Pseudomonas putida guaA GMP synthase [glutamine-hydrolyzing]

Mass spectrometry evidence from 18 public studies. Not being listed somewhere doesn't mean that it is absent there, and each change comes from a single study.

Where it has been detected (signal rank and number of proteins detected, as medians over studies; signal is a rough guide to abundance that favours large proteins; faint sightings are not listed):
cultured cells — #140 of 2000 (17 studies, middle half 110 to 160)

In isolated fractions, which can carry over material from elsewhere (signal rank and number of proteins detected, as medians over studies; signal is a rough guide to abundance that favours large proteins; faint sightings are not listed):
cultured cells, membranes — #120 of 2400 (1 study)

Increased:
membrane-enriched fraction of cultured Pseudomonas putida BIRD-1 ΔaepXVW mutant cells; 2-aminoethylphosphonate as sole phosphorus source vs low phosphate: 2.2x (n=3)